SLC6A1, Transporter, Macaca mulatta [F6WVM8]

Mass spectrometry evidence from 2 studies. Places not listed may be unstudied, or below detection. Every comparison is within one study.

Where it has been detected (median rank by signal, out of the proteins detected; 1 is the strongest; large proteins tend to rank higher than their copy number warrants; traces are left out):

- primary visual cortex [no. 190 of 1200 (1 study)]
- supramarginal gyrus [no. 520 of 6200 (1 study)]
- frontal pole [no. 580 of 6000 (1 study)]
- superior temporal gyrus [no. 590 of 6000 (1 study)]
- entorhinal cortex [no. 280 of 1300 (1 study)]
- hippocampus [no. 660 of 5800 (1 study)]
- hypothalamus [no. 690 of 6100 (1 study)]
- dorsolateral prefrontal cortex [no. 400 of 1100 (1 study)]